Title: Gallus gallus GPALPP1 (GPALPP motifs containing 1)

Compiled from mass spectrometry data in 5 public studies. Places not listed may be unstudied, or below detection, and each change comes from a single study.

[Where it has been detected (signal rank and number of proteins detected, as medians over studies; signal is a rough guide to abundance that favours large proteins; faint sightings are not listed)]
midbrain: no. 1500 of 5800 (1 study)
DT40 cells: no. 2000 of 6100 (1 study)
bursa of Fabricius (Gallus gallus with Reticuloendotheliosis virus): no. 2900 of 5600 (1 study)

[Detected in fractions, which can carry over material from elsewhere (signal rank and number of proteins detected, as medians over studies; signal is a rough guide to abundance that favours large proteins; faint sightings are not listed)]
DT40 cells, chromatin: no. 1200 of 4200 (1 study)

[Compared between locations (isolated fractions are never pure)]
Gallus gallus embryo cells; migrasomes (trypsin) vs cell body: 1.7× lower (n=2)